# Ubiquitin-conjugating enzyme E2 S (Ube2s), Mus musculus

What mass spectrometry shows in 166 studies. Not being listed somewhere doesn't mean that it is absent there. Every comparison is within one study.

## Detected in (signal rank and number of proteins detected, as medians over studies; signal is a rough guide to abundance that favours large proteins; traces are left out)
  late 1-cell embryo	rank 480 of 5200 (2 studies, 290 to 660)
  MII oocytes	rank 490 of 5200 (3 studies, 240 to 690)
  late 2-cell embryo	rank 540 of 5200 (2 studies, 330 to 740)
  oocytes and preimplantation embryos	rank 680 of 2600 (1 study)
  metaphase II oocytes	rank 560 of 1600 (1 study)
  oocytes	rank 750 of 2000 (5 studies, 420 to 1400)
  2-cell embryo	rank 730 of 1800 (2 studies, 480 to 980)
  4-cell embryo	rank 780 of 2000 (3 studies, 660 to 1400)
  pre-B cells	rank 970 of 3100 (1 study)
  morula	rank 1200 of 4300 (2 studies, 1100 to 1300)
  spinal cord stem cell cultures	rank 1700 of 7700 (1 study)
  1-cell embryo	rank 900 of 2000 (2 studies, 590 to 1200)
  embryo	rank 1500 of 5400 (2 studies, 560 to 2500)
  germinal vesicle oocytes	rank 1300 of 3800 (2 studies, 570 to 2000)
  full-grown oocytes	rank 1000 of 2200 (1 study)
  lung adenocarcinoma cells	rank 1600 of 5500 (1 study)
  8-cell embryo	rank 1100 of 2400 (3 studies, 680 to 1100)
  B16-F10 cells	rank 2000 of 7400 (1 study)
  neural stem cells	rank 1800 of 6000 (2 studies, 1500 to 2000)
  C2C12 cells	rank 2000 of 7200 (1 study)
  ML-1 cells	rank 2000 of 7000 (1 study)
  BV-2 cells	rank 1900 of 6200 (3 studies, 1900 to 4200)
  MutuDC cells	rank 2000 of 6400 (1 study)
  small cell lung cancer cells	rank 1900 of 5700 (1 study)
  embryonic stem cells	rank 1800 of 5000 (24 studies, middle half 1300 to 2400)
  cytotoxic T cells	rank 2300 of 6600 (5 studies, 1500 to 3200)
  J774A.1 cells	rank 2300 of 5900 (1 study)
  retinal progenitor cells	rank 2100 of 4700 (1 study)
  blastocyst	rank 2200 of 5100 (2 studies, 1800 to 2500)
  MPC3 cells	rank 1600 of 2500 (1 study)
  CD4+ T cells	rank 2600 of 6600 (4 studies, 2400 to 4200)
  round spermatids	rank 2600 of 6100 (2 studies, 2300 to 2900)
  CD8+ T cells	rank 2700 of 6800 (9 studies, middle half 1900 to 3300)
  T cells	rank 2800 of 6800 (2 studies, 2200 to 3400)
  posterior presomitic mesoderm	rank 3000 of 7400 (1 study)
  T-cell blasts	rank 2200 of 4100 (1 study)
  spermatocytes	rank 2900 of 7000 (1 study)
  AML12 cells	rank 2600 of 5600 (2 studies, 2400 to 2900)
  Pfa1 embryonic fibroblasts	rank 1900 of 2800 (1 study)
  immortalized macrophages	rank 2600 of 4900 (1 study)
  anterior presomitic mesoderm	rank 3200 of 7500 (1 study)
  Hepa 1-6 cells	rank 2900 of 6100 (2 studies, 2800 to 2900)
  E0771 cells	rank 2800 of 6000 (1 study)
  Pfa1 cells	rank 2300 of 4100 (1 study)
  somites	rank 3200 of 7500 (1 study)
  head	rank 2800 of 5800 (1 study)
  blood progenitor cells	rank 3400 of 8300 (1 study)
  activated CD4+ T cells	rank 2600 of 4800 (1 study)
  Ba/F3 cells	rank 2600 of 4900 (3 studies, 1800 to 2800)
  embryonic fibroblasts	rank 3100 of 6400 (15 studies, middle half 2600 to 3600)
  muscle stem cells	rank 3200 of 6900 (1 study)
  pancreatic cancer organoids	rank 2800 of 5100 (1 study)
  CLU177 cells	rank 2500 of 4100 (1 study)
  NIH-3T3 cells	rank 3300 of 6800 (3 studies, 3200 to 4200)
  Neuro-2a cells	rank 3400 of 7200 (2 studies, 2000 to 4700)
  spermatogonia	rank 3400 of 7300 (1 study)
  gastruloids	rank 2900 of 5000 (1 study)
  testis	rank 3300 of 6600 (6 studies, 2100 to 4000)
  kidney medullary cells	rank 2700 of 4200 (1 study)
  Hoxb8 progenitor cells	rank 2900 of 4800 (1 study)
  immortalized bone marrow-derived macrophages	rank 3200 of 5700 (2 studies, 3100 to 3300)
  MIN6 cells	rank 3800 of 8300 (1 study)
  pluripotent stem cells	rank 3600 of 7000 (1 study)
  spleen	rank 4100 of 8500 (4 studies, 1400 to 5800)
  colon epithelial cells	rank 3100 of 4700 (1 study)
  bone marrow inflammatory monocytes	rank 3700 of 6700 (1 study)
  spinal cord neural stem cells	rank 3400 of 5400 (1 study)
  MEF cells	rank 3300 of 5100 (1 study)
  thymus	rank 4100 of 7800 (3 studies, 1900 to 5300)
  hematopoietic progenitor cells	rank 3900 of 6600 (1 study)
  IMG microglial cells	rank 4300 of 8100 (1 study)
  embryo head	rank 4200 of 7400 (1 study)
  γδT17 cells	rank 3800 of 6100 (1 study)
  embryonic cerebral cortex	rank 3600 of 5300 (1 study)
  tenocytes	rank 3900 of 6200 (1 study)
  activated splenocytes	rank 3500 of 5000 (1 study)
  bone marrow-derived macrophages	rank 4200 of 7100 (4 studies, 2600 to 5300)
  lymph node T cells	rank 4300 of 7000 (1 study)
  BMA3.1A7 cells	rank 3900 of 5500 (1 study)
  mammary xenograft tumor (Homo sapiens with Mus musculus)	rank 4700 of 8100 (1 study)
  RAW264.7 cells	rank 4200 of 6200 (1 study)
  hepatoma cells	rank 5200 of 8600 (1 study)
  ovary	rank 5200 of 7900 (1 study)

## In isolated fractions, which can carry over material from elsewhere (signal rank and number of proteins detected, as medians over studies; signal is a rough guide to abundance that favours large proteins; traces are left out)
  C2C12 cells, cytoplasm	rank 1500 of 6900 (1 study)

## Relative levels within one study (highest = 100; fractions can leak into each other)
  MII oocytes 100, late 1-cell embryo 69, 4-cell embryo 66, late 2-cell embryo 65, down to blastocyst 27
  BV-2 cells 100, microglia 7

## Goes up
  LPS + IL-4 stimulation vs naive — primary B cells from mouse lymph nodes, activated in culture — 5.6-fold (n=3)
  activated vs naive — primary B cells from mouse lymph nodes — quantified only in Activated control (n=3)
  LPS and IL-4 (24 h) vs naive — CD19+ B cells sorted from lymph nodes of adult C57BL/6 mice — 10-fold (n=3)
  anti-CD40 (40 h) vs naive — B cells purified from lymph nodes of adult C57BL/6 mice — 5.8-fold (n=3)
  anti-CD40 + IL-4 (40 h) vs naive — B cells purified from lymph nodes of adult C57BL/6 mice — 20-fold (n=3)
  anti-IgM (40 h) vs naive — B cells purified from lymph nodes of adult C57BL/6 mice — 22-fold (n=3)
  anti-IgM + anti-CD40 (40 h) vs naive — B cells purified from lymph nodes of adult C57BL/6 mice — 27-fold (n=3); this study has 2 more such comparisons
  FOXK1 overexpression vs empty vector, non-stimulated — primary CD4+ T cells from mice transduced with a Foxk1 vector vs primary CD4+ T cells from mice transduced with an empty vector — 1.6-fold (n=4)
  CD3/CD28 activation for 24 h vs non-stimulated, empty vector — primary CD4+ T cells from mice transduced with an empty vector — 2.5-fold (n=4)
  CD3/CD28 activation for 48 h vs non-stimulated, empty vector — primary CD4+ T cells from mice transduced with an empty vector — 2.5-fold (n=4)
  NAE1 knockout vs wild type — activated CD8+ T cells from mice — 3-fold (n=4)
  late G1 (high phospho-Rb) vs G0/early G1 (low phospho-Rb) — activated OT-1 CD8 T cells expanded in culture from mouse lymph nodes, fixed and sorted by cell cycle phase — 2.1-fold (n=3)
  G2 and M phase vs late G1 phase — activated OT-1 CD8 T cells expanded in culture from mouse lymph nodes, fixed and sorted by cell cycle phase — 1.7-fold (n=3)
  CD3/CD28 stimulation for 48 h vs not stimulated, Foxk1 knockout — CD8+ T cells from wild-type mice — 9.7-fold (n=4)
  6 h of epiblast-like cell induction vs untreated — mouse embryonic stem cells (E14TG2a) differentiated towards epiblast-like cells — 1.6-fold (n=4)
  24 h of epiblast-like cell induction vs untreated — mouse embryonic stem cells (E14TG2a) differentiated towards epiblast-like cells — 2.4-fold (n=4)
  48 h of epiblast-like cell induction vs untreated — mouse embryonic stem cells (E14TG2a) differentiated towards epiblast-like cells — 1.9-fold (n=4)
  serum/LIF steady state vs 2iL ground state — mouse E14Tg2a embryonic stem cells — 1.7-fold (n=3)
  epiblast-like stem cells (72 h) vs 2iL ground state — mouse E14Tg2a embryonic stem cells — 1.7-fold (n=3)
  2iL to serum/LIF for 1 day vs 2iL — mouse E14Tg2a embryonic stem cells — 2.5-fold (n=3)
  2iL to serum/LIF for 3 days vs 2iL — mouse E14Tg2a embryonic stem cells — 2-fold (n=3)
  2iL to serum/LIF for 7 days vs 2iL — mouse E14Tg2a embryonic stem cells — 1.6-fold (n=3)
  epiblast-like cells (48 h differentiation) vs naive embryonic stem cells, both wild type — epiblast-like cells differentiated for 48 h from mouse J1 embryonic stem cells vs naive mouse J1 embryonic stem cells cultured in 2i/LIF — 4.4-fold (n=3)
  48 h vs 0 h — mouse embryonic stem cell-derived gastruloids — 2.7-fold (n=3)
  6-AN/Cys@ZIF-8 (24 h) vs untreated — mouse Hepa1-6 hepatoma cells — 1.9-fold (n=4)
  Kras G12D induction (doxycycline 24 h) vs uninduced — mouse iKras pancreatic ductal adenocarcinoma cells — 1.9-fold (n=2)
  LPS (24 h) vs untreated, in wild type cells — immortalized adult-derived mouse microglial (IMG) cells — 1.6-fold (n=3)
  LPS (6 h) vs untreated — immortalized mouse macrophages (wild type) — 1.6-fold (n=3)
  LPS (24 h) vs untreated — immortalized mouse macrophages (wild type) — 1.6-fold (n=3)
  LPS (6 h) vs untreated, in MARCKS knockout cells — immortalized mouse macrophages with CRISPR MARCKS knockout — 1.6-fold (n=3)
  LPS (24 h) vs untreated, in MARCKS knockout cells — immortalized mouse macrophages with CRISPR MARCKS knockout — 1.7-fold (n=3)
  IL-4 and IL-33 vs untreated — cultured primary mouse mast cells — 1.8-fold (n=4)
  low arginine vs normal arginine medium, both with DMSO — mouse MBEC4 brain microvascular endothelial cells — 2.3-fold (n=3)
  GCN2iB vs DMSO, in normal arginine medium — mouse MBEC4 brain microvascular endothelial cells — 2.1-fold (n=3)
  24 h activation with anti-CD3/CD28 vs resting, young mice — naive CD4+ T cells purified from spleens of mice — quantified only in young activated (n=3)
  G2 and M phase vs G1 phase — mouse NIH3T3 fibroblasts, fixed and sorted by cell cycle phase — 2.2-fold (n=4)
  postnatal day 15 vs day 10 — oocytes isolated from mouse ovaries — 12-fold (n=6)
  postnatal day 21 vs day 15 — oocytes isolated from mouse ovaries — 2.5-fold (n=6)
  cerulein-induced acute pancreatitis vs sham — pancreas of mice — 1.9-fold (n=6)
  RANKL vs no RANKL, both with M-CSF and arginine — preosteoclasts derived from mouse bone marrow cells cultured with M-CSF — quantified only in RANKL + Arg (n=4)
  zygotene vs leptotene spermatocytes — sorted male germ cells from mouse testis — 2.8-fold (n=3)

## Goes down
  Eif4a1 knockout vs wild type — splenic B cells from Cd23-cre mice activated for 24 h on CD40L-expressing feeder cells with IL-4 — 5-fold (n=3)
  rapamycin vs no rapamycin, both with anti-IgM + anti-CD40 + IL-4 — primary B cells from mouse lymph nodes, activated in culture — 2.8-fold (n=3)
  quizartinib (24 h) vs untreated — mouse Ba/F3 cells expressing FLT3-ITD with the insertion in the juxtamembrane domain — 4.9-fold (n=4)
  midostaurin (100 nM, 24 h) vs untreated — subcellular fractions of mouse Ba/F3 cells expressing FLT3-ITD in the juxtamembrane domain — 6.3-fold (n=3)
  blastocyst vs full-grown oocyte — blastocysts from C57BL/6J female x PWK/PhJ male mice, cultured in vitro from 8-cell embryos vs full-grown oocytes of C57BL/6J female mice — 4.5-fold (n=2)
  adenine-induced chronic kidney disease vs control diet, both vehicle-treated — tibial bone marrow of adult male C57BL/6JCrl mice — 1.6-fold (n=5)
  Zbed6 knockout vs wild type — C2C12 mouse myoblast cells — 1.7-fold
  Foxk1 knockout vs wild type, CD3/CD28 stimulation for 24 h — CD8+ T cells from wild-type mice — 1.5-fold (n=4)
  ZNG1 mutant vs wild type, both with Beng50 — cultured mouse cells with mutant ZNG1 vs cultured mouse cells with wild-type ZNG1 — 1.5-fold (n=4)
  Usp30 knockout vs wild type, IL-2 maintained — in vitro activated cytotoxic T lymphocytes from mouse, maintained in IL-2 — 1.6-fold (n=4)
  cycloheximide vs none, during 4.5 h anti-CD3 restimulation, wild type — in vitro activated cytotoxic T lymphocytes from mouse, maintained in IL-2 — 2.9-fold (n=4)
  cycloheximide vs none, during 4.5 h anti-CD3 restimulation, Usp30 knockout — in vitro activated cytotoxic T lymphocytes from mouse, maintained in IL-2 — 3-fold (n=4)
  CYLD-deficient vs wild-type, day 3 of reprogramming — mouse embryonic fibroblasts and early iPSC colonies during reprogramming with Yamanaka factors — 2.4-fold (n=3)
  cycloheximide (9 h) vs untreated (9 h) — cultured early preimplantation embryos of mice — 4.3-fold (n=2)
  cycloheximide (12 h) vs untreated (12 h) — cultured early preimplantation embryos of mice — 7.6-fold (n=2)
  200 nM halofuginone (5 h) vs untreated, in eIF2α S/S cells — mouse embryonic fibroblasts with wild-type eIF2α (S/S) — 1.3-fold (n=2)
  200 nM halofuginone (5 h) vs untreated, in eIF2α A/A cells — mouse embryonic fibroblasts with non-phosphorylatable eIF2α (S51A, A/A) — 1.4-fold (n=2)
  PD0325901 only (CHIR99021 withdrawn) for 3 days vs 2iL — mouse E14Tg2a embryonic stem cells — 1.7-fold (n=3)
  mTOR inhibitor (12 h) vs untreated — mouse E14 embryonic stem cells — 1.9-fold (n=3)
  mTOR inhibitor (24 h) vs untreated — mouse E14 embryonic stem cells — 2.1-fold (n=3)
  mTOR inhibitor (48 h) vs untreated — mouse E14 embryonic stem cells — 2-fold (n=3)
  Elp3 knockout vs control, both with 50 nM rapamycin — mouse EPP2 pancreatic cancer cells with doxycycline-induced Cas9 — 1.6-fold (n=5)
  50 nM rapamycin (40 h) vs DMSO in Ctu1 knockout cells — mouse EPP2 pancreatic cancer cells with doxycycline-induced Cas9 — 1.8-fold (n=5)
  50 nM rapamycin (40 h) vs DMSO in Elp3 knockout cells — mouse EPP2 pancreatic cancer cells with doxycycline-induced Cas9 — 1.9-fold (n=5)
  96 h vs 0 h — mouse embryonic stem cell-derived gastruloids — 1.6-fold (n=3)
  120 h vs 0 h — mouse embryonic stem cell-derived gastruloids — 1.7-fold (n=3)
  day 4 neutrophils vs day 0 progenitors, control cells — neutrophils differentiated from mouse Hoxb8 cells for 4 days vs mouse Hoxb8 cell-derived progenitors, before differentiation — quantified only in d0 control (n=3)
  differentiated enterocyte-like state (Wnt inhibition with IWP-2) vs crypt-like state (Wnt stimulation with CHIR99021) — mini-gut organoids grown from mouse Lgr5+ intestinal stem cells in Matrigel — 1.6-fold (n=3)
  differentiated (Wnt inhibition, IWP-2) vs crypt-like (Wnt stimulation, CHIR99021) — mini-gut organoids grown in Matrigel from mouse Lgr5+ intestinal stem cells — 1.6-fold (n=3)
  Mycobacterium tuberculosis infection (MOI 5, 24 h) vs uninfected — J774.2 mouse macrophage cells — 2-fold (n=3)
  4 weeks vs 1 week of age — kidney of C57BL/6J mice — 1.6-fold (n=10)
  Neisseria OMVs (50 µg/mL, 24 h) vs PBS — mouse macrophages in culture — 3.9-fold (n=3)
  CpG vs mock — MutuDC dendritic cell line from mouse — 2-fold (n=3)
  day 3 vs day 1 after plating, Erk1 R84H — NIH3T3 mouse fibroblast stable clones expressing human Erk1 — 2.7-fold (n=3)
  4 weeks vs 1 week of age — spleen of C57BL/6J mice — 2.2-fold (n=10)
  8 weeks vs 4 weeks of age — spleen of C57BL/6J mice — 3.1-fold (n=10)
  Stra8-Cre Rnu11 (U11 snRNA) knockout vs control — testes of postnatal day 14 mice — 1.9-fold (n=3)

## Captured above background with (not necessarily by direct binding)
  hydroxylamine-treated vs no-hydroxylamine control, untreated cells — acyl-biotin exchange pull-downs from immortalized mouse bone marrow-derived macrophages — 4.6-fold (n=3)
  hydroxylamine-treated vs no-hydroxylamine control, LPS-stimulated cells — acyl-biotin exchange pull-downs from immortalized mouse bone marrow-derived macrophages — 6.9-fold (n=3)

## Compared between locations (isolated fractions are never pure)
  BFP-positive vs reporter-negative cells — FACS-sorted cells from mouse embryonic stem cell-derived gastruloids — 3.6-fold higher (n=3)